== Uncharacterized protein (PA14_63780), Pseudomonas aeruginosa ==

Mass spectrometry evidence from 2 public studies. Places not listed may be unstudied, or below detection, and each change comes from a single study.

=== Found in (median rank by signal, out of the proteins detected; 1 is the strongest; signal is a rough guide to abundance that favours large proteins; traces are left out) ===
  pellicle biofilm  #110 of 1800 (1 study)

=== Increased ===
  Pseudomonas aeruginosa PA14 cultures | SsoPox W263I lactonase vs inactive SsoPox 5A8 | 19-fold (n=4)
  Pseudomonas aeruginosa PA14 cultures | GcL lactonase vs inactive SsoPox 5A8 | 17-fold (n=4)
  Pseudomonas aeruginosa PA14 cultures | SsoPox W263I plus GcL lactonases vs inactive SsoPox 5A8 | 21-fold (n=4)